== Binding partners of G52D mutant versus wild-type NUDCD3 in human MOLT4 T-cell leukemia cells ==

HA-tagged wild-type NUDCD3 and HA-tagged NUDCD3 carrying the disease-associated G52D substitution were each expressed in human MOLT4 T-lymphoblastic leukemia cells and pulled down with anti-HA antibody. Comparing the two pull-downs shows which associations the variant alters. NUDCD3 is a NudC-family protein with a co-chaperone-like CS domain that helps stabilise Kelch-repeat proteins, and its deficiency impairs V(D)J recombination.

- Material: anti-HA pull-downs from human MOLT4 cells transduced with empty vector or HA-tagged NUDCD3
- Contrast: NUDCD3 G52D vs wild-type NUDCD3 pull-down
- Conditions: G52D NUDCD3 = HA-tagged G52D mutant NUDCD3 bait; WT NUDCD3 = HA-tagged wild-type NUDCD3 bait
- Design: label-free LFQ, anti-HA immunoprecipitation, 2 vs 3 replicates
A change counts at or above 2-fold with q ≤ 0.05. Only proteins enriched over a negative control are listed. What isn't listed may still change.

Of 696 proteins tested, none was higher and 4 lower in “G52D NUDCD3” than in “WT NUDCD3”.

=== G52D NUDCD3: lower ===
- CUL3 Cullin-3 [3x, 2/2 agree]
- KLHL26 Kelch-like protein 26 [2.7x, 2/2 agree]
- MSANTD3 Myb/SANT-like DNA-binding domain-containing protein 3 [2.5x, 2/2 agree]
- GIMAP1 GTPase IMAP family member 1 [2.5x, 2/2 agree]

Cullin-3, Kelch-like protein 26, MSANTD3 and GIMAP1 co-purify less with the mutant, in line with a weakened association with CUL3–Kelch ubiquitin ligase components. The mutant bait itself was recovered at somewhat lower levels than wild-type NUDCD3, so part of this reduction may reflect less bait rather than weaker binding alone.